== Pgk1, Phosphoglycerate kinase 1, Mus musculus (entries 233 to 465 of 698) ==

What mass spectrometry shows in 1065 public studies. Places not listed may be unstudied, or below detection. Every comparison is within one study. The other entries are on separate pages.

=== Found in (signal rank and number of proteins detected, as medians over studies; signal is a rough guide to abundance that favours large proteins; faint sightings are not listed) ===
- gonadal white adipocytes | #140 of 7600 (1 study)
- primary myoblasts | #120 of 5000 (2 studies, 33 to 200)
- Purkinje cells | #87 of 2600 (1 study)
- calvarial osteoblasts | #120 of 4800 (1 study)
- forepaw | #100 of 3500 (1 study)
- kidney cortex | #73 of 1800 (1 study)
- peritoneal mast cells | #120 of 4700 (1 study)
- visceral adipose tissue | #140 of 6300 (2 studies, 89 to 190)
- mammary tumor cells | #92 of 2800 (2 studies, 13 to 170)
- kidney abscess (Mus musculus with Staphylococcus aureus) | #81 of 2100 (1 study)
- marginal zone B cells | #120 of 4900 (1 study)
- splenic marginal zone B cells | #120 of 4900 (1 study)
- dorsal root ganglion | #150 of 6600 (2 studies, 120 to 180)
- lung | #130 of 5000 (22 studies, middle half 120 to 250)
- ovary | #160 of 6900 (2 studies, 120 to 200)
- pelvis | #150 of 6100 (1 study)
- bone marrow pro/pre-B cells | #120 of 4200 (1 study)
- heart | #110 of 3300 (40 studies, middle half 73 to 140)
- microglia | #140 of 5600 (10 studies, middle half 110 to 240)
- forearm bone | #160 of 6400 (1 study)
- intestinal juice | #37 of 360 (1 study)
- splenic CD4+ T cells | #80 of 1700 (1 study)
- MC3T3 cells | #44 of 480 (1 study)
- leukemia stem cells | #160 of 6100 (2 studies, 110 to 210)
- naive CD8+ T cells | #140 of 4700 (2 studies, 110 to 170)
- prostate | #110 of 3100 (2 studies, 100 to 130)
- medial prefrontal cortex | #100 of 2400 (1 study)
- glomerulus | #140 of 4200 (5 studies, 55 to 230)
- MEF cells | #160 of 5100 (1 study)
- LSK hematopoietic stem and progenitor cells | #86 of 1500 (1 study)
- dentate gyrus | #140 of 3800 (2 studies, 130 to 150)
- stomach | #200 of 7700 (3 studies, 62 to 210)
- C2C12 myotubes | #140 of 3800 (3 studies, 45 to 280)
- back skin | #140 of 3600 (1 study)
- circle of Willis | #150 of 4000 (1 study)
- mIMCD-3 cells | #170 of 5100 (2 studies, 160 to 180)
- synovial fluid | #110 of 2000 (1 study)
- peritoneal exudate cells | #170 of 4700 (1 study)
- thoracic aorta | #160 of 4400 (2 studies, 140 to 180)
- plantaris muscle | #42 of 300 (1 study)
- mesangial cells | #140 of 3500 (1 study)
- alveolar type 2 cells | #150 of 3700 (1 study)
- embryo | #180 of 5400 (2 studies, 19 to 340)
- myeloid-derived suppressor cells | #46 of 340 (1 study)
- full-grown oocytes | #140 of 3200 (2 studies, 120 to 170)
- glomerular endothelial cells | #160 of 4000 (1 study)
- RIL-175 cells | #110 of 1900 (1 study)
- hepatoma cells | #250 of 8600 (1 study)
- granulosa cells | #160 of 3200 (1 study)
- femur | #170 of 3700 (2 studies, 160 to 180)
- peritoneal macrophages | #230 of 6800 (1 study)
- splenic red pulp macrophages | #230 of 6400 (1 study)
- calvaria | #190 of 4600 (1 study)
- tendon | #160 of 3000 (2 studies, 100 to 210)
- Paneth cells (Mus musculus with Salmonella enterica) | #190 of 4600 (1 study)
- cortical GFP-negative cells | #180 of 3900 (2 studies, 98 to 260)
- aorta | #150 of 2800 (6 studies, 100 to 290)
- cardiomyocytes | #120 of 1600 (4 studies, 96 to 220)
- Paneth cells | #200 of 4600 (1 study)
- bone marrow stromal cells | #83 of 800 (1 study)
- abscess interface (Mus musculus with Staphylococcus aureus) | #140 of 2200 (1 study)
- germinal vesicle oocytes | #180 of 3800 (2 studies, 160 to 210)
- NSC-34 cells | #240 of 6300 (1 study)
- forebrain excitatory neurons | #210 of 4700 (1 study)
- type II pneumocytes | #120 of 1600 (1 study)
- dorsal root ganglion macrophages | #140 of 1900 (1 study)
- 1-cell embryo | #140 of 2000 (2 studies, 140 to 150)
- colon crypt stem cells | #130 of 1600 (1 study)
- naive CD4+ T cells | #190 of 3500 (4 studies, 76 to 450)
- Neuro-2a cells | #240 of 5200 (4 studies, 220 to 280)
- middle cerebral artery | #110 of 1100 (1 study)
- neural progenitor cells | #170 of 2400 (3 studies, 23 to 350)
- 4-cell embryo | #140 of 1700 (4 studies, 140 to 200)
- cornea | #110 of 1000 (2 studies)
- pancreas | #190 of 2700 (5 studies, 97 to 310)
- bronchoalveolar lavage fluid | #94 of 690 (4 studies, 38 to 330)
- intestinal dendritic cells | #86 of 580 (1 study)
- 8-cell embryo | #160 of 1900 (4 studies, 140 to 210)
- colon absorptive progenitor cells | #150 of 1600 (1 study)
- sperm | #230 of 4200 (3 studies, 170 to 690)
- colon tuft cells | #100 of 830 (1 study)
- pancreatic epithelial cells | #270 of 5400 (1 study)
- MII oocytes | #230 of 3800 (4 studies, 170 to 430)
- colon enterocytes | #140 of 1500 (1 study)
- kidney glomerulus | #350 of 8800 (1 study)
- alveolar macrophages | #240 of 4000 (1 study)
- 2-cell embryo | #160 of 1800 (2 studies, 150 to 170)
- aortic arch | #160 of 1700 (3 studies, 130 to 290)
- lacrimal gland | #150 of 1500 (1 study)
- late 2-cell embryo | #280 of 5200 (2 studies, 200 to 360)
- aortic root | #190 of 2400 (1 study)
- metaphase II oocytes | #160 of 1600 (1 study)
- cornea (Mus musculus with Homo sapiens) | #120 of 830 (1 study)
- ileum (Mus musculus with Schistosoma mansoni) | #140 of 1100 (1 study)
- cortical cultures | #220 of 2700 (2 studies, 46 to 390)
- colon secretory progenitor cells | #140 of 1100 (1 study)
- morula | #210 of 2400 (4 studies, 160 to 320)
- skin | #220 of 2600 (4 studies, 120 to 240)
- late 1-cell embryo | #320 of 5200 (2 studies, 220 to 410)
- small mesenteric artery | #140 of 1100 (1 study)
- kidney tubules | #340 of 6100 (2 studies, 320 to 370)
- ileum | #180 of 1600 (3 studies, 130 to 260)
- oocytes | #200 of 2000 (9 studies, middle half 130 to 270)
- superior mesenteric artery | #230 of 2400 (1 study)
- reticulocytes | #210 of 2000 (1 study)
- mast cells | #390 of 6600 (1 study)
- saliva | #250 of 2700 (1 study)
- spermatocytes | #400 of 7000 (1 study)
- ear dermis | #220 of 2000 (1 study)
- skeletal muscle endothelial cells | #140 of 810 (1 study)
- bone marrow myeloid cells | #88 of 300 (1 study)
- intestinal epithelial cells | #440 of 7300 (1 study)
- hippocampal graft (Homo sapiens with Mus musculus) | #450 of 7600 (1 study)
- trachea | #190 of 1300 (1 study)
- pancreatic beta cells | #280 of 2700 (2 studies, 260 to 290)
- tear fluid | #190 of 1300 (2 studies, 150 to 240)
- J774A.1 cells (Mus musculus with Mycobacterium smegmatis) | #110 of 430 (1 study)
- somatosensory cortex | #87 of 250 (1 study)
- testis | #380 of 4800 (10 studies, middle half 190 to 440)
- blastocyst | #360 of 4200 (5 studies, 200 to 540)
- colon epithelium (Mus musculus with Citrobacter rodentium) | #470 of 6300 (1 study)
- back skin dermis | #280 of 1900 (1 study)
- spermatogonia | #500 of 5900 (2 studies, 420 to 580)
- lung endothelial cells | #200 of 900 (1 study)
- ascites | #260 of 1500 (2 studies, 240 to 280)
- feces (microbial community with Mus musculus) | #160 of 530 (2 studies, 120 to 200)
- small intestine epithelium | #450 of 4200 (2 studies, 360 to 550)
- carotid artery | #120 of 300 (1 study)
- cerebrospinal fluid | #220 of 900 (8 studies, middle half 160 to 290)
- urine | #180 of 610 (5 studies, 140 to 310)
- gastric epithelial cells | #480 of 4400 (1 study)
- skeletal muscle fibers | #310 of 1700 (2 studies, 300 to 310)
- KP-1 cells | #460 of 3600 (1 study)
- heart endothelial cells | #220 of 820 (1 study)
- amniotic fluid | #180 of 530 (1 study)
- efferent mesenteric lymph | #150 of 350 (1 study)
- oocytes and preimplantation embryos | #420 of 2600 (1 study)
- blood plasma (Mus musculus with Candida albicans) | #210 of 450 (1 study)
- gonadal white adipose tissue | #320 of 1000 (1 study)
- periodontal ligament | #230 of 500 (1 study)
- round spermatids | #830 of 6100 (2 studies, 630 to 1000)
- activated CD4+ T cells | #820 of 4800 (1 study)
- blood plasma | #370 of 960 (7 studies, 98 to 560)
- liver-recruited macrophages | #880 of 4600 (1 study)
- blood serum | #400 of 950 (2 studies, 300 to 510)
- cerebral microvessels | #660 of 2300 (1 study)
- pancreatic ductal adenocarcinoma xenograft (Homo sapiens with Mus musculus) | #800 of 2800 (1 study)
- intestinal crypts | #980 of 3800 (2 studies, 480 to 1500)
- intestinal smooth muscle | #570 of 960 (1 study)
- cecal submucosal edema | #870 of 2100 (1 study)
- mammary xenograft tumor (Homo sapiens with Mus musculus) | #1800 of 8100 (1 study)
- cecal contents (microbial community with Mus musculus) | #880 of 1800 (1 study)
- intestinal villus | #710 of 1000 (1 study)

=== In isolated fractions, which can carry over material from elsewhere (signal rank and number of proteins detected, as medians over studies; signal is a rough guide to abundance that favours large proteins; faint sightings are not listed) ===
- retina outer nuclear layer, outer nuclear layer | #8 of 3200 (1 study)
- bone marrow-derived macrophages, culture medium | #5 of 1200 (1 study)
- MH-S cells, extracellular vesicles | #11 of 4300 (1 study)
- cancer-associated fibroblasts, culture medium | #10 of 3400 (1 study)
- MC38 cells, culture medium | #8 of 1800 (1 study)
- retina photoreceptor segments, photoreceptor segments | #11 of 3000 (1 study)
- C2C12 cells, cytoplasm | #17 of 6900 (1 study)
- mesothelial cells, cytosol | #18 of 4200 (1 study)
- hippocampus, cytosol | #26 of 7800 (1 study)
- small intestinal epithelial cells, cytosol | #21 of 4900 (1 study)
- gastrocnemius muscle, soluble fraction | #20 of 4300 (1 study)
- bone marrow c-Kit+ cells, culture medium | #10 of 1000 (1 study)
- skeletal muscle, cytosol | #13 of 1500 (1 study)
- cerebral cortex, cytosol | #32 of 8200 (1 study)
- kidney, nuclear extract | #30 of 7200 (1 study)
- bone marrow, cytoplasm | #32 of 7300 (1 study)
- embryonic fibroblasts, cytoplasm | #17 of 2000 (1 study)
- Tm1 cells, culture medium | #12 of 940 (1 study)
- cortical neuron neurites, neurites | #29 of 4500 (1 study)
- primary myoblasts, cytoplasm | #27 of 3800 (1 study)
- skeletal muscle, soluble fraction | #28 of 3100 (1 study)
- liver, post-nuclear supernatant | #32 of 3800 (1 study)
- cortical neurons, axons | #18 of 1100 (1 study)
- RAW264.7 cells, culture medium | #14 of 680 (1 study)
- Melan-a cells, culture medium | #16 of 850 (1 study)
- pancreatic cancer cells, culture medium | #29 of 2800 (1 study)
- embryonic stem cells, cytosol | #35 of 3300 (1 study)
- brain microvessels, microvascular fragments | #61 of 9100 (1 study)
- cytotoxic T cells, culture medium | #21 of 1000 (1 study)
- heart left ventricle, soluble fraction | #44 of 3800 (1 study)
- hepatocytes, culture medium | #27 of 1400 (1 study)
- cerebellar neurons, axons | #25 of 1100 (1 study)
- cortical neuron soma, soma | #57 of 5800 (1 study)
- embryonic fibroblasts, culture medium | #38 of 2300 (2 studies, 26 to 49)
- MIN6 cells, culture medium | #26 of 1100 (1 study)
- Renca cells, extracellular vesicles | #23 of 840 (1 study)
- cytotoxic T cells, extracellular vesicles | #26 of 1100 (2 studies, 19 to 33)
- astrocytes, culture medium | #47 of 3400 (1 study)
- hepatic stellate cells, cytosol | #45 of 3100 (1 study)
- T-cell blasts, T-cell immunological synaptosomes | #50 of 3300 (1 study)
- striatum, synaptosomes | #79 of 7800 (1 study)
- brain, synaptoneurosomes | #59 of 4300 (1 study)
- C2C12 cells, extracellular vesicles | #21 of 540 (1 study)
- brain, synaptic vesicles | #51 of 3100 (1 study)
- liver, nuclear extract | #74 of 6500 (1 study)
- MIN6 cells, extracellular vesicles | #30 of 1100 (1 study)
- small intestine, extracellular vesicles | #28 of 900 (1 study)
- hippocampus, soluble fraction | #36 of 1500 (1 study)
- brain endothelial cells, culture medium | #44 of 2000 (1 study)
- cortical cultures, culture medium (Mus musculus with Human alphaherpesvirus 1) | #50 of 2600 (1 study)
- iKras PDAC cells, OOPS organic phase | #51 of 2600 (1 study)
- brain and spinal cord, myelin | #67 of 4400 (1 study)
- dental epithelium, cytoplasm | #29 of 790 (1 study)
- cerebral cortex, synaptosomes | #83 of 6400 (2 studies, 52 to 110)
- 9091 pancreatic cancer cells, culture medium | #56 of 2700 (1 study)
- Melan-A cells, extracellular vesicles | #32 of 830 (1 study)
- dermal microvascular endothelial cells, extracellular vesicles | #64 of 3300 (1 study)
- heart, decellularized extracellular matrix | #57 of 2600 (1 study)
- lung, nuclear extract | #98 of 7400 (1 study)
- brain, synaptosomes | #49 of 1800 (1 study)
- synaptosomes | #56 of 2300 (2 studies, 52 to 60)
- 4T1 cells, extracellular vesicles | #39 of 1100 (1 study)
- RAW264.7 osteoclast-like cells, extracellular vesicles | #29 of 610 (1 study)
- liver, cytoplasm | #96 of 6600 (1 study)
- embryonic fibroblasts, membranes | #76 of 3700 (1 study)
- T-cell blasts, exosomes | #72 of 3100 (1 study)
- cortical cultures, culture medium | #65 of 2500 (1 study)
- cortical neurons, membranes | #58 of 1900 (1 study)
- liver, membranes | #79 of 3500 (1 study)
- cerebral cortex, synaptoneurosomes | #100 of 5500 (2 studies, 61 to 150)
- gonadal white adipocytes, culture medium | #120 of 6900 (1 study)
- hippocampus, P2 membrane fraction | #78 of 2900 (1 study)
- epiblast stem cells, chromatin | #92 of 4000 (1 study)
- C2C12 myotubes, culture medium | #53 of 1200 (1 study)
- B16-F10 cells, extracellular vesicles | #58 of 1400 (2 studies, 56 to 60)
- triceps brachii muscle, soluble fraction | #41 of 720 (1 study)
- cerebellum, synaptic membranes | #85 of 3000 (1 study)
- bone marrow neutrophils, neutrophil extracellular traps | #110 of 4600 (1 study)
- inferior colliculus, synaptosome-enriched P2 fraction | #110 of 4700 (1 study)
- retina, membranes | #86 of 2600 (2 studies, 70 to 100)